# Glycine max A0A0R0FJ21 Uncharacterized protein

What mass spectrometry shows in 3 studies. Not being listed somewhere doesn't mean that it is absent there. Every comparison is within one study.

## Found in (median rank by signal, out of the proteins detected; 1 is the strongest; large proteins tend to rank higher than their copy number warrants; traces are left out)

- alternative protein food: rank 1000 of 4300 (1 study)
- seed: rank 2100 of 3500 (1 study)
- leaf: rank 3800 of 7200 (1 study)